## GPR37L1 Endothelin B receptor-like protein 2, Macaca mulatta [F6TEF3]

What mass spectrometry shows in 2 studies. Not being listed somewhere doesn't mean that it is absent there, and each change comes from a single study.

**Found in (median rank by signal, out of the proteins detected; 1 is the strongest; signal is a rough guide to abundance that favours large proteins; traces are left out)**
  hypothalamus: no. 680 of 6100 (1 study)
  cerebrospinal fluid: no. 240 of 750 (1 study)
  superior temporal gyrus: no. 690 of 6000 (1 study)
  supramarginal gyrus: no. 750 of 6200 (1 study)
  frontal pole: no. 740 of 6000 (1 study)
  hippocampus: no. 850 of 5800 (1 study)